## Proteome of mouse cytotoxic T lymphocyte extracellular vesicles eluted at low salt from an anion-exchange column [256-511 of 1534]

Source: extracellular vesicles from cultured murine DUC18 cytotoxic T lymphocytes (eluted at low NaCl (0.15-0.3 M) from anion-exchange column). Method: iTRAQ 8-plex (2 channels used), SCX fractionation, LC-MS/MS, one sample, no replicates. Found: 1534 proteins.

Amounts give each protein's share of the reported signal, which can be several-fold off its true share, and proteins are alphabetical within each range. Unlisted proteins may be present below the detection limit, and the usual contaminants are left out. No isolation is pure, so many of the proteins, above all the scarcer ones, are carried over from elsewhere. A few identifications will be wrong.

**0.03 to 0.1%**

| Gene | Annotated in |
| --- | --- |
| Abi1 | cytoplasm and nucleus |
| Acly | cytoplasm and cytosol |
| Adgre5 | cell membrane and secreted |
| Alcam | cell membrane and cell projection |
| Anxa4 | zymogen granule membrane |
| Arhgdia | cytoplasm |
| Arpc1b | cytoplasm and cytoskeleton |
| Arpc5 | cytoplasm and cytoskeleton |
| Atp2b1 | cell membrane and basolateral cell membrane |
| Blvrb | cytoplasm |
| Brk1 | cytoplasm and cytoskeleton |
| Bzw1 |  |
| Cad | cytoplasm and nucleus |
| Cct7 | cytoplasm |
| Chmp2a | late endosome membrane and cytoplasm |
| Clic4 | cytoplasm and cytoskeleton |
| Clta | cytoplasmic vesicle membrane and membrane |
| Col6a1 | secreted and extracellular space |
| Csnk2a1 | nucleus |
| Dbnl | cytoplasm and cytoskeleton |
| Def6 | cytoplasm and cell membrane |
| Dhx9 | nucleus and nucleoplasm |
| Dnmt1 | nucleus and cytoplasm |
| Dock8 | cytoplasm and cell membrane |
| Dpp4 | secreted and cell membrane |
| Dync1h1 | cytoplasm and cytoskeleton |
| Epb41 | nucleus and cytoplasm |
| Eprs1 | cytoplasm and cytosol |
| Fbl | nucleus and nucleolus |
| Gart |  |
| Gng5 | cell membrane |
| Golga7 | Golgi |
| Gpi | cytoplasm and secreted |
| Grb2 | nucleus and cytoplasm |
| Hnrnpa1 | nucleus and cytoplasm |
| Hnrnpf | nucleus and nucleoplasm |
| Hnrnpm | nucleus |
| Hsp90b1 | endoplasmic reticulum and sarcoplasmic reticulum lumen |
| Hspa1b | cytoplasm and cytoskeleton |
| Hspa4 | cytoplasm |
| Hspa5 | endoplasmic reticulum and melanosome |
| Ilk | cell junction and focal adhesion |
| Iqgap2 |  |
| Itch | cell membrane and cytoplasm |
| Kpnb1 | cytoplasm and nucleus |
| Lasp1 | cytoplasm and cell cortex |
| Lat | cell membrane |
| Ldhb | cytoplasm and mitochondrion |
| Ldlr | cell membrane and membrane |
| Lime1 | cell membrane |
| Lnpep | cell membrane and endomembrane system |
| Ly75 | membrane |
| M6pr | lysosome |
| Map4k4 | cytoplasm |
| Mdh1 | cytoplasm and cytosol |
| Mybbp1a | nucleus and nucleolus |
| Nap1l1 | nucleus and cytoplasm |
| Nme2 | cytoplasm and cell projection |
| Npm1 | nucleus and nucleolus |
| Pabpc1 | cytoplasm and stress granule |
| Pdcd10 | cytoplasm and Golgi |
| Pdcd6 | endoplasmic reticulum and cytoplasmic vesicle |
| Pdia3 | endoplasmic reticulum and melanosome |
| Pfkl | cytoplasm |
| Phgdh |  |
| Pi4ka | cytoplasm and cell membrane |
| Plek |  |
| Plekho2 |  |
| Plscr1 | cell membrane and nucleus |
| Prdx1 | cytoplasm |
| Prdx6 | cytoplasm and lysosome |
| Psmd11 |  |
| Psmd2 |  |
| Ptpn6 | cytoplasm and nucleus |
| Qars1 | cytoplasm and cytosol |
| Rab1a | Golgi and endoplasmic reticulum |
| Rab1b | cytoplasm and membrane |
| Rab6a | Golgi and cytoplasmic vesicle |
| Rab7a | cytoplasmic vesicle and phagosome membrane |
| Rac1 | cell membrane and melanosome |
| Rack1 | cell membrane and cytoplasm |
| Rap2c | cytoplasm and recycling endosome membrane |
| Rasal3 | cytoplasm and cell cortex |
| Rhof | cell membrane and cytoplasm |
| Rpl10a | cytoplasm |
| Rpl11 | nucleus and nucleolus |
| Rpl12 | cytoplasm |
| Rpl17 | cytoplasm |
| Rpl18 | cytoplasm and cytosol |
| Rpl24 | cytoplasm |
| Rpl27 | cytoplasm and cytosol |
| Rpl28 | cytoplasm |
| Rpl32 | cytoplasm |
| Rpl6 | cytoplasm and cytosol |
| Rpl7a | cytoplasm |
| Rplp0 | nucleus and cytoplasm |
| Rps16 | cytoplasm and nucleus |
| Rps26 | cytoplasm and cytosol |
| Rps6 | cytoplasm and nucleus |
| Rpsa | cell membrane and cytoplasm |
| S100a10 |  |
| S100a6 | nucleus and cytoplasm |
| Septin7 | cytoplasm and chromosome |
| Snrnp200 | nucleus |
| Snx18 | endomembrane system and endosome membrane |
| Sod1 | cytoplasm and nucleus |
| Sptan1 | cytoplasm and cytoskeleton |
| Ssb | nucleus |
| Stmn1 | cytoplasm and cytoskeleton |
| Stx4 | cell membrane and cell projection |
| Taldo1 | nucleus and cytoplasm |
| Tmem30a | membrane and cell membrane |
| Tnfaip3 | cytoplasm and nucleus |
| Tnfrsf9 | cell membrane |
| Tpt1 | cytoplasm |
| Tspan14 | cell membrane |
| Txn | nucleus and cytoplasm |
| Vasp | cytoplasm and cytoskeleton |
| Vcp | cytoplasm and cytosol |
| Vim | cytoplasm and cytoskeleton |
| Wasf2 | cytoplasm and cytoskeleton |
| Ywhag | cytoplasm and cytosol |
| Ywhah | cytoplasm |

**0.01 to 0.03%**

| Gene | Annotated in |
| --- | --- |
| Akr1b1 | cytoplasm |
| Amy1 | secreted |
| Anp32b | nucleus |
| Arhgap30 | cytoplasmic vesicle |
| Arpc2 | cytoplasm and cytoskeleton |
| Arpc3 | cytoplasm and cytoskeleton |
| Ass1 | cytoplasm and cytosol |
| Atic | cytoplasm and cytosol |
| Atp11c | cell membrane and endoplasmic reticulum |
| Atp1b3 | apical cell membrane and basolateral cell membrane |
| Bhmt | cytoplasm and cytosol |
| Brox | nucleus |
| Bst2 | Golgi and cell membrane |
| Cab39 | cytoplasm |
| Cacybp | nucleus and cytoplasm |
| Capza2 |  |
| Ccdc50 | cytoplasm |
| Cd38 | membrane |
| Cd84 | cell membrane |
| Cd9 | cell membrane and membrane |
| Celf2 | nucleus and cytoplasm |
| Chmp5 | cytoplasm and cytosol |
| Clec2d | cell membrane |
| Cntn1 | cell membrane |
| Copb2 | cytoplasm and cytosol |
| Dmd | cell membrane and sarcolemma |
| Dnaja1 | membrane and cytoplasm |
| Dock2 | endomembrane system and cytoplasm |
| Dpysl2 | cytoplasm and cytosol |
| Eif2s1 | cytoplasm and stress granule |
| Eif3b | cytoplasm and stress granule |
| Eif3d | cytoplasm |
| Epb41l2 | cytoplasm and cytoskeleton |
| Evi2a | membrane |
| Evl | cytoplasm and cytoskeleton |
| F13a1 | cytoplasm and secreted |
| Fnbp1 | cytoplasm and cytoskeleton |
| Fyn | cytoplasm and nucleus |
| Gimap4 | cytoplasm and cytosol |
| Grap2 | nucleus and cytoplasm |
| Grk2 | cytoplasm and cell membrane |
| Grk6 | membrane |
| H1-3 | nucleus and chromosome |
| H1-4 | nucleus and chromosome |
| H1-5 | nucleus and chromosome |
| H2az1 | nucleus and chromosome |
| Hnrnpk | cytoplasm and nucleus |
| Ifitm3 | cell membrane and late endosome membrane |
| Igfals | secreted and extracellular space |
| Impdh2 | cytoplasm and nucleus |
| Jak1 | endomembrane system |
| Jaml | cell membrane and cell junction |
| Lgals3 | cytoplasm and nucleus |
| Lmnb1 | nucleus |
| Mapk1 | cytoplasm and cytoskeleton |
| Mapre1 | cytoplasm and cytoskeleton |
| Mark2 | cell membrane and lateral cell membrane |
| Mat2a |  |
| Mcm5 | nucleus and chromosome |
| Mrc2 | membrane |
| Ms4a1 | cell membrane |
| Mvb12a | cytoplasm and cytoskeleton |
| Naa15 | cytoplasm and nucleus |
| Nono | nucleus and nucleolus |
| Nop56 | nucleus and nucleolus |
| Notch2 | cell membrane and nucleus |
| Nptn | cell membrane and postsynaptic density |
| Pcna | nucleus |
| Pgd | cytoplasm |
| Pgm1 | cytoplasm |
| Ppp2r1a | cytoplasm and nucleus |
| Prf1 | cytolytic granule and secreted |
| Prkar1a | cell membrane |
| Psmc1 | cytoplasm and nucleus |
| Psmc2 | cytoplasm |
| Psmc3 | cytoplasm and nucleus |
| Psmc4 | cytoplasm and nucleus |
| Psmc5 | cytoplasm and nucleus |
| Psmc6 | cytoplasm and nucleus |
| Psmd13 |  |
| Psmd6 |  |
| Ptgfrn | endoplasmic reticulum and Golgi |
| Ptprcap | membrane |
| Rab2a | endoplasmic reticulum and melanosome |
| Rala | cell membrane and cleavage furrow |
| Rap2b | recycling endosome membrane |
| Rpl19 | cytoplasm |
| Rpl21 | cytoplasm and cytosol |
| Rpl23 | cytoplasm |
| Rpl27a | cytoplasm |
| Rpl30 | cytoplasm |
| Rpl31 | cytoplasm |
| Rps10 | cytoplasm and nucleus |
| Rps13 | cytoplasm and nucleus |
| Rps20 | cytoplasm |
| Rps5 | cytoplasm and nucleus |
| Rsu1 |  |
| S100a13 | cytoplasm and secreted |
| Sema4d | cell membrane |
| Serpina3m | secreted |
| Sf3b1 | nucleus |
| Sh3bgrl3 | cytoplasm and cytosol |
| Shmt2 | mitochondrion and cytoplasm |
| Slamf7 | membrane |
| Slc29a1 | basolateral cell membrane and apical cell membrane |
| Slc38a1 | cell membrane |
| Slc39a10 | cell membrane and apical cell membrane |
| Slc39a6 | cell membrane and cell projection |
| Slc6a6 | cell membrane |
| Slc7a1 | cell membrane |
| Smarca5 | nucleus and chromosome |
| Smc2 | nucleus and cytoplasm |
| Snrnp70 | nucleus and nucleoplasm |
| Sptbn1 | cytoplasm and cytoskeleton |
| Stk26 | cytoplasm and Golgi |
| Stxbp2 |  |
| Stxbp3 | cytoplasm and cytosol |
| Susd3 | cell membrane |
| Tbc1d10a | cell projection and microvillus |
| Tbc1d10c |  |
| Tes | cytoplasm and cell junction |
| Tgfbr2 | cell membrane and membrane raft |
| Tmsb10 | cytoplasm and cytoskeleton |
| Tnfrsf1b | membrane |
| Tnfrsf8 | cell membrane |
| Tnik | nucleus and cytoplasm |
| Tpm4 | cytoplasm and cytoskeleton |
| Ube2l3 | nucleus and cytoplasm |
| Vamp8 | lysosome and late endosome membrane |
| Vps25 | cytoplasm and endosome membrane |
| Vps4a | late endosome membrane and midbody |
| Wars1 | cytoplasm |
| Wipf1 | cytoplasmic vesicle and cytoplasm |